SEPT9, Septin 9, isoform CRA_a in Homo sapiens

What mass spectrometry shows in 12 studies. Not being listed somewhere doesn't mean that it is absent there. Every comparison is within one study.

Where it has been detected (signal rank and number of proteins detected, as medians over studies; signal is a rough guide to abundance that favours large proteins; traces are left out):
podocytes [rank 150 of 2900 (1 study)]
GAMG cells [rank 270 of 7400 (1 study)]
coronary artery smooth muscle cells [rank 310 of 3600 (2 studies, 290 to 330)]
T2 cells [rank 430 of 4700 (1 study)]
colon organoids [rank 290 of 2200 (1 study)]
blood platelets [rank 950 of 4100 (1 study)]
OMM2.3 cells [rank 2200 of 3300 (1 study)]
LM2 cells [rank 4900 of 7100 (1 study)]

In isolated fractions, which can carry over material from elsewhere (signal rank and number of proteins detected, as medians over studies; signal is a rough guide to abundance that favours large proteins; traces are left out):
Man-13 embryonic stem cells, culture medium [rank 140 of 2300 (1 study)]
MHCCLM3 cells, extracellular vesicles [rank 160 of 1500 (1 study)]
MHCC97L cells, extracellular vesicles [rank 170 of 1500 (1 study)]
MIHA cells, extracellular vesicles [rank 360 of 1800 (1 study)]

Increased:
human induced pluripotent stem cells undergoing hepatogenic differentiation; day 12 of hepatogenic differentiation vs day 0 undifferentiated: 1.6× (n=4)